**Gallus gallus WDR82 WD repeat-containing protein 82**

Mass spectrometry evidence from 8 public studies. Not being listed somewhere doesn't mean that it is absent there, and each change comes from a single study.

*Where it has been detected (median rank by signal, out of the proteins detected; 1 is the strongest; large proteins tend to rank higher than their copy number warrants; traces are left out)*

- DT40 cells [no. 1500 of 5100 (2 studies, 1400 to 1600)]
- bursa of Fabricius (Gallus gallus with Reticuloendotheliosis virus) [no. 1700 of 5600 (1 study)]
- midbrain [no. 2000 of 5800 (1 study)]
- brain [no. 2200 of 6300 (1 study)]
- DF-1 cells (Gallus gallus with Infectious bursal disease virus) [no. 1500 of 2900 (1 study)]
- DF-1 cells [no. 1500 of 2800 (1 study)]
- liver [no. 3600 of 5300 (1 study)]

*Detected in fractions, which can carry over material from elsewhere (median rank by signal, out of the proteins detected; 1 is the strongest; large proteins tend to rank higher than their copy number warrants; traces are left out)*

- DT40 cells, chromatin [no. 910 of 4200 (1 study)]

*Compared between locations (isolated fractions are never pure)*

- migrasomes (collagen) vs cell body [Gallus gallus embryo cells]: 1.6-fold lower (n=3)
- migrasomes (trypsin) vs cell body [Gallus gallus embryo cells]: 1.6-fold lower (n=2)